== Macaca fascicularis SERINC1, Serine incorporator 1 [G7P394] ==

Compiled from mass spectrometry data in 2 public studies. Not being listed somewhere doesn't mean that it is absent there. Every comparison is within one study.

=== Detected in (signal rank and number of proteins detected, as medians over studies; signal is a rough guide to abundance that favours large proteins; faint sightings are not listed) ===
  spinal cord | rank 2600 of 5200 (1 study)
  cerebral cortex | rank 2700 of 5300 (1 study)

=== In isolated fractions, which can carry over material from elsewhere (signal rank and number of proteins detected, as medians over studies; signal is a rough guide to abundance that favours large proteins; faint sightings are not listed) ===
  cerebral cortex, synaptosomes | rank 1400 of 7900 (1 study)